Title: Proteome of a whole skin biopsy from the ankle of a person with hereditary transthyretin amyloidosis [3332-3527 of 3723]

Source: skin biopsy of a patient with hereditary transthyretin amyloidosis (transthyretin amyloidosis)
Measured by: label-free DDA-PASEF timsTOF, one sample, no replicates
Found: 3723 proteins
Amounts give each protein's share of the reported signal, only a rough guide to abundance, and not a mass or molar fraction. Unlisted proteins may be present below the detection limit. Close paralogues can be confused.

TRIOBP (TRIO and F-actin-binding protein) [Q9H2D6]: 5.2 ppm; LUC7L3 (Luc7-like protein 3) [O95232]: 5.2 ppm; FARP1 (FERM, ARHGEF and pleckstrin domain-containing protein 1) [Q9Y4F1]: 5.2 ppm; PCK1 (Phosphoenolpyruvate carboxykinase, cytosolic [GTP]) [P35558]: 5.2 ppm; JAK1 (Tyrosine-protein kinase JAK1) [P23458]: 5.2 ppm; TEAD1 (Transcriptional enhancer factor TEF-1) [P28347]: 5.2 ppm; STAT5B (Signal transducer and activator of transcription 5B) [P51692]: 5.2 ppm; EIPR1 (EARP and GARP complex-interacting protein 1) [Q53HC9]: 5.2 ppm.
PQBP1 (Polyglutamine-binding protein 1) [O60828]: 5.1 ppm; ACSF3 (Malonate--CoA ligase ACSF3, mitochondrial) [Q4G176]: 5.1 ppm; STRIP1 (Striatin-interacting protein 1) [Q5VSL9]: 5.1 ppm; BUD31 (Protein BUD31 homolog) [P41223]: 5.1 ppm; SMPDL3A (Cyclic GMP-AMP phosphodiesterase SMPDL3A) [Q92484]: 5.1 ppm; MVK (Mevalonate kinase) [Q03426]: 5.1 ppm; APIP (Methylthioribulose-1-phosphate dehydratase) [Q96GX9]: 5.1 ppm; LRRFIP2 (Leucine-rich repeat flightless-interacting protein 2) [Q9Y608]: 5.1 ppm.
AASDHPPT (L-aminoadipate-semialdehyde dehydrogenase-phosphopantetheinyl transferase) [Q9NRN7]: 5.1 ppm; PRPS2 (Ribose-phosphate pyrophosphokinase 2) [P11908]: 5.1 ppm; CCNY (Cyclin-Y) [Q8ND76]: 5.1 ppm; AP1G2 (AP-1 complex subunit gamma-like 2) [O75843]: 5.1 ppm; VAMP8 (Vesicle-associated membrane protein 8) [Q9BV40]: 5.1 ppm; PEF1 (Peflin) [Q9UBV8]: 5.1 ppm; BAZ1B (Tyrosine-protein kinase BAZ1B) [Q9UIG0]: 5 ppm; IGFBP3 (Insulin-like growth factor-binding protein 3) [P17936]: 5 ppm.
F10 (Coagulation factor X) [P00742]: 5 ppm; UBQLN4 (Ubiquilin-4) [Q9NRR5]: 5 ppm; RABGEF1 (Rab5 GDP/GTP exchange factor) [Q9UJ41]: 5 ppm; HOOK1 (Protein Hook homolog 1) [Q9UJC3]: 5 ppm; SULT1A1 (Sulfotransferase 1A1) [P50225]: 5 ppm; WDR26 (WD repeat-containing protein 26) [Q9H7D7]: 5 ppm; HAAO (3-hydroxyanthranilate 3,4-dioxygenase) [P46952]: 5 ppm; ZBTB7A (Zinc finger and BTB domain-containing protein 7A) [O95365]: 5 ppm.
PLEKHF2 (Pleckstrin homology domain-containing family F member 2) [Q9H8W4]: 5 ppm; AKT2 (RAC-beta serine/threonine-protein kinase) [P31751]: 4.9 ppm; SPRR1A (Cornifin-A) [P35321]: 4.9 ppm; LIMS2 (LIM and senescent cell antigen-like-containing domain protein 2) [Q7Z4I7]: 4.9 ppm; DHX30 (ATP-dependent RNA helicase DHX30) [Q7L2E3]: 4.9 ppm; ZC3H18 (Zinc finger CCCH domain-containing protein 18) [Q86VM9]: 4.9 ppm; RPS6KA1 (Ribosomal protein S6 kinase alpha-1) [Q15418]: 4.9 ppm; STAG1 (Cohesin subunit SA-1) [Q8WVM7]: 4.9 ppm.
NUDT19 (Acyl-coenzyme A diphosphatase NUDT19) [A8MXV4]: 4.9 ppm; PRG4 (Proteoglycan 4) [Q92954]: 4.9 ppm; MOCS2 (Molybdopterin synthase catalytic subunit) [O96007]: 4.8 ppm; INPP1 (Inositol polyphosphate 1-phosphatase) [P49441]: 4.8 ppm; ARHGAP18 (Rho GTPase-activating protein 18) [Q8N392]: 4.8 ppm; DCP1A (mRNA-decapping enzyme 1A) [Q9NPI6]: 4.8 ppm; RER1 (Protein RER1) [O15258]: 4.8 ppm; ACOX3 (Peroxisomal acyl-coenzyme A oxidase 3) [O15254]: 4.8 ppm.
RBM17 (Splicing factor 45) [Q96I25]: 4.8 ppm; AAMP (Angio-associated migratory cell protein) [Q13685]: 4.8 ppm; BICDL2 (BICD family-like cargo adapter 2) [A1A5D9]: 4.8 ppm; SMAP1 (Stromal membrane-associated protein 1) [Q8IYB5]: 4.8 ppm; NHSL3 (NHS-like protein 3) [Q9P206]: 4.8 ppm; LRRC15 (Leucine-rich repeat-containing protein 15) [Q8TF66]: 4.8 ppm; MAB21L4 (Protein mab-21-like 4) [Q08AI8]: 4.8 ppm; IRAK4 (Interleukin-1 receptor-associated kinase 4) [Q9NWZ3]: 4.8 ppm.
PECR (Peroxisomal trans-2-enoyl-CoA reductase) [Q9BY49]: 4.8 ppm; GNPAT (Dihydroxyacetone phosphate acyltransferase) [O15228]: 4.8 ppm; CD2BP2 (CD2 antigen cytoplasmic tail-binding protein 2) [O95400]: 4.7 ppm; TMEM33 (Transmembrane protein 33) [P57088]: 4.7 ppm; TBC1D2 (TBC1 domain family member 2A) [Q9BYX2]: 4.7 ppm; MTOR (Serine/threonine-protein kinase mTOR) [P42345]: 4.7 ppm; IGLV3-9 (Immunoglobulin lambda variable 3-9) [A0A075B6K5]: 4.7 ppm; POLR2D (DNA-directed RNA polymerase II subunit RPB4) [O15514]: 4.7 ppm.
ARMC10 (Armadillo repeat-containing protein 10) [Q8N2F6]: 4.7 ppm; SELENOP (Selenoprotein P) [P49908]: 4.7 ppm; USP16 (Ubiquitin carboxyl-terminal hydrolase 16) [Q9Y5T5]: 4.7 ppm; ASAP2 (Arf-GAP with SH3 domain, ANK repeat and PH domain-containing protein 2) [O43150]: 4.7 ppm; WDR18 (WD repeat-containing protein 18) [Q9BV38]: 4.7 ppm; SIAE (Sialate O-acetylesterase) [Q9HAT2]: 4.7 ppm; IL17D (Interleukin-17D) [Q8TAD2]: 4.7 ppm; VPS53 (Vacuolar protein sorting-associated protein 53 homolog) [Q5VIR6]: 4.7 ppm.
CDIPT (CDP-diacylglycerol--inositol 3-phosphatidyltransferase) [O14735]: 4.7 ppm; CLASP1 (CLIP-associating protein 1) [Q7Z460]: 4.7 ppm; SPART (Spartin) [Q8N0X7]: 4.7 ppm; RELA (Transcription factor p65) [Q04206]: 4.7 ppm; HLA-DQA1 (HLA class II histocompatibility antigen, DQ alpha 1 chain) [P01909]: 4.7 ppm; ARHGEF37 (Rho guanine nucleotide exchange factor 37) [A1IGU5]: 4.7 ppm; EXPH5 (Exophilin-5) [Q8NEV8]: 4.7 ppm; MRPL15 (Large ribosomal subunit protein uL15m) [Q9P015]: 4.6 ppm.
TRADD (Tumor necrosis factor receptor type 1-associated DEATH domain protein) [Q15628]: 4.6 ppm; U2SURP (U2 snRNP-associated SURP motif-containing protein) [O15042]: 4.6 ppm; EXOSC8 (Exosome complex component RRP43) [Q96B26]: 4.6 ppm; RAI14 (Ankycorbin) [Q9P0K7]: 4.6 ppm; SLTM (SAFB-like transcription modulator) [Q9NWH9]: 4.6 ppm; TMBIM6 (Bax inhibitor 1) [P55061]: 4.6 ppm; FAM83C (Protein FAM83C) [Q9BQN1]: 4.6 ppm; SCOC (Short coiled-coil protein) [Q9UIL1]: 4.6 ppm.
CPNE2 (Copine-2) [Q96FN4]: 4.5 ppm; STK26 (Serine/threonine-protein kinase 26) [Q9P289]: 4.5 ppm; OARD1 (ADP-ribose glycohydrolase OARD1) [Q9Y530]: 4.5 ppm; OVCA2 (Esterase OVCA2) [Q8WZ82]: 4.5 ppm; SEC24A (Protein transport protein Sec24A) [O95486]: 4.5 ppm; SMARCE1 (SWI/SNF-related matrix-associated actin-dependent regulator of chromatin subfamily E member 1) [Q969G3]: 4.5 ppm; PTPRG (Receptor-type tyrosine-protein phosphatase gamma) [P23470]: 4.5 ppm; RTCA (RNA 3'-terminal phosphate cyclase) [O00442]: 4.5 ppm.
PSPH (Phosphoserine phosphatase) [P78330]: 4.5 ppm; LTBP4 (Latent-transforming growth factor beta-binding protein 4) [Q8N2S1]: 4.5 ppm; DNAAF5 (Dynein axonemal assembly factor 5) [Q86Y56]: 4.5 ppm; SLC12A2 (Solute carrier family 12 member 2) [P55011]: 4.4 ppm; WDR12 (Ribosome biogenesis protein WDR12) [Q9GZL7]: 4.4 ppm; FAM83G (Protein FAM83G) [A6ND36]: 4.4 ppm; MAP2K6 (Dual specificity mitogen-activated protein kinase kinase 6) [P52564]: 4.4 ppm; NOC3L (Nucleolar complex protein 3 homolog) [Q8WTT2]: 4.4 ppm.
CRNKL1 (Crooked neck-like protein 1) [Q9BZJ0]: 4.4 ppm; SHC1 (SHC-transforming protein 1) [P29353]: 4.4 ppm; GDPD2 (Glycerophosphoinositol inositolphosphodiesterase GDPD2) [Q9HCC8]: 4.4 ppm; C2CD5 (C2 domain-containing protein 5) [Q86YS7]: 4.4 ppm; IMPACT (Protein IMPACT) [Q9P2X3]: 4.4 ppm; USP10 (Ubiquitin carboxyl-terminal hydrolase 10) [Q14694]: 4.3 ppm; TUBAL3 (Tubulin alpha chain-like 3) [A6NHL2]: 4.3 ppm; UBR7 (Putative E3 ubiquitin-protein ligase UBR7) [Q8N806]: 4.3 ppm.
CWH43 (PGAP2-interacting protein) [Q9H720]: 4.3 ppm; CLNS1A (Methylosome subunit pICln) [P54105]: 4.3 ppm; YY1 (Transcriptional repressor protein YY1) [P25490]: 4.3 ppm; PTPN1 (Tyrosine-protein phosphatase non-receptor type 1) [P18031]: 4.3 ppm; DDX24 (ATP-dependent RNA helicase DDX24) [Q9GZR7]: 4.3 ppm; ARAF (Serine/threonine-protein kinase A-Raf) [P10398]: 4.3 ppm; HTATSF1 (17S U2 SnRNP complex component HTATSF1) [O43719]: 4.3 ppm; INTS3 (Integrator complex subunit 3) [Q68E01]: 4.3 ppm.
TMOD2 (Tropomodulin-2) [Q9NZR1]: 4.3 ppm; COG1 (Conserved oligomeric Golgi complex subunit 1) [Q8WTW3]: 4.3 ppm; TBC1D23 (TBC1 domain family member 23) [Q9NUY8]: 4.3 ppm; RUSF1 (RUS family member 1) [Q96GQ5]: 4.3 ppm; GALNT16 (Polypeptide N-acetylgalactosaminyltransferase 16) [Q8N428]: 4.3 ppm; EI24 (Etoposide-induced protein 2.4 homolog) [O14681]: 4.3 ppm; BCAT1 (Branched-chain-amino-acid aminotransferase, cytosolic) [P54687]: 4.2 ppm; ERC1 (ELKS/Rab6-interacting/CAST family member 1) [Q8IUD2]: 4.2 ppm.
SIRPA (Tyrosine-protein phosphatase non-receptor type substrate 1) [P78324]: 4.2 ppm; COA6 (Cytochrome c oxidase assembly factor 6 homolog) [Q5JTJ3]: 4.2 ppm; OSBPL2 (Oxysterol-binding protein-related protein 2) [Q9H1P3]: 4.2 ppm; THBD (Thrombomodulin) [P07204]: 4.2 ppm; PAK1 (Serine/threonine-protein kinase PAK 1) [Q13153]: 4.2 ppm; OTULIN (Ubiquitin thioesterase otulin) [Q96BN8]: 4.2 ppm; SIN3A (Paired amphipathic helix protein Sin3a) [Q96ST3]: 4.1 ppm; CREB1 (Cyclic AMP-responsive element-binding protein 1) [P16220]: 4.1 ppm.
NCAM1 (Neural cell adhesion molecule 1) [P13591]: 4.1 ppm; SELENOH (Selenoprotein H) [Q8IZQ5]: 4.1 ppm; SPP2 (Secreted phosphoprotein 24) [Q13103]: 4.1 ppm; ZMYM3 (Zinc finger MYM-type protein 3) [Q14202]: 4.1 ppm; MIA3 (Transport and Golgi organization protein 1 homolog) [Q5JRA6]: 4 ppm; CERT1 (Ceramide transfer protein) [Q9Y5P4]: 4 ppm; PDCD11 (Protein RRP5 homolog) [Q14690]: 4 ppm; PPFIBP2 (Liprin-beta-2) [Q8ND30]: 4 ppm.
CFAP20 (Cilia- and flagella-associated protein 20) [Q9Y6A4]: 4 ppm; IGHV2-26 (Immunoglobulin heavy variable 2-26) [A0A0B4J1V2]: 4 ppm; GABPA (GA-binding protein alpha chain) [Q06546]: 4 ppm; MROH1 (Maestro heat-like repeat-containing protein family member 1) [Q8NDA8]: 4 ppm; SLC12A6 (Solute carrier family 12 member 6) [Q9UHW9]: 3.9 ppm; KATNB1 (Katanin p80 WD40 repeat-containing subunit B1) [Q9BVA0]: 3.9 ppm; SLC25A20 (Mitochondrial carnitine/acylcarnitine carrier protein) [O43772]: 3.9 ppm; KLHL36 (Kelch-like protein 36) [Q8N4N3]: 3.9 ppm.
CUL1 (Cullin-1) [Q13616]: 3.9 ppm; ATP7A (Copper-transporting ATPase 1) [Q04656]: 3.9 ppm; YLPM1 (YLP motif-containing protein 1) [P49750]: 3.9 ppm; WDR48 (WD repeat-containing protein 48) [Q8TAF3]: 3.9 ppm; MEGF6 (Multiple epidermal growth factor-like domains protein 6) [O75095]: 3.9 ppm; SH3PXD2B (SH3 and PX domain-containing protein 2B) [A1X283]: 3.9 ppm; RCOR1 (REST corepressor 1) [Q9UKL0]: 3.9 ppm; BCAP29 (B-cell receptor-associated protein 29) [Q9UHQ4]: 3.9 ppm.
PIGS (GPI-anchor transamidase component PIGS) [Q96S52]: 3.9 ppm; RING1 (E3 ubiquitin-protein ligase RING1) [Q06587]: 3.9 ppm; CDH3 (Cadherin-3) [P22223]: 3.9 ppm; ANKRD28 (Serine/threonine-protein phosphatase 6 regulatory ankyrin repeat subunit A) [O15084]: 3.8 ppm; TUBGCP3 (Gamma-tubulin complex component 3) [Q96CW5]: 3.8 ppm; MRPS27 (Small ribosomal subunit protein mS27) [Q92552]: 3.8 ppm; JPT2 (Jupiter microtubule associated homolog 2) [Q9H910]: 3.8 ppm; ARIH1 (E3 ubiquitin-protein ligase ARIH1) [Q9Y4X5]: 3.8 ppm.
POM121C (Nuclear envelope pore membrane protein POM 121C) [A8CG34]: 3.8 ppm; CD1A (T-cell surface glycoprotein CD1a) [P06126]: 3.8 ppm; COG5 (Conserved oligomeric Golgi complex subunit 5) [Q9UP83]: 3.8 ppm; C1orf198 (Uncharacterized protein C1orf198) [Q9H425]: 3.8 ppm; THOC2 (THO complex subunit 2) [Q8NI27]: 3.8 ppm; MRPL47 (Large ribosomal subunit protein uL29m) [Q9HD33]: 3.8 ppm; KRT27 (Keratin, type I cytoskeletal 27) [Q7Z3Y8]: 3.8 ppm; PWP1 (Periodic tryptophan protein 1 homolog) [Q13610]: 3.8 ppm.
ABCF3 (ATP-binding cassette sub-family F member 3) [Q9NUQ8]: 3.7 ppm; MICALL1 (MICAL-like protein 1) [Q8N3F8]: 3.7 ppm; ACACA (Acetyl-CoA carboxylase 1) [Q13085]: 3.7 ppm; MRPS9 (Small ribosomal subunit protein uS9m) [P82933]: 3.7 ppm; NUDT14 (Uridine diphosphate glucose pyrophosphatase NUDT14) [O95848]: 3.7 ppm; TRPM4 (Transient receptor potential cation channel subfamily M member 4) [Q8TD43]: 3.7 ppm; NGFR (Tumor necrosis factor receptor superfamily member 16) [P08138]: 3.7 ppm; SMARCB1 (SWI/SNF-related matrix-associated actin-dependent regulator of chromatin subfamily B member 1) [Q12824]: 3.7 ppm.
FN3KRP (Ketosamine-3-kinase) [Q9HA64]: 3.7 ppm; GCOM1 (GRINL1A combined protein 15) [H8Y6P7]: 3.7 ppm; CRYZL1 (Quinone oxidoreductase-like protein 1) [O95825]: 3.7 ppm; RAB12 (Ras-related protein Rab-12) [Q6IQ22]: 3.7 ppm; CRELD1 (Protein disulfide isomerase CRELD1) [Q96HD1]: 3.7 ppm; ATP6AP1 (V-type proton ATPase subunit S1) [Q15904]: 3.6 ppm; L2HGDH (L-2-hydroxyglutarate dehydrogenase, mitochondrial) [Q9H9P8]: 3.6 ppm; PARD3 (Partitioning defective 3 homolog) [Q8TEW0]: 3.6 ppm.
KANK1 (KN motif and ankyrin repeat domain-containing protein 1) [Q14678]: 3.6 ppm; VPS35L (VPS35 endosomal protein-sorting factor-like) [Q7Z3J2]: 3.6 ppm; BNIP1 (Vesicle transport protein SEC20) [Q12981]: 3.6 ppm; KIF2A (Kinesin-like protein KIF2A) [O00139]: 3.5 ppm.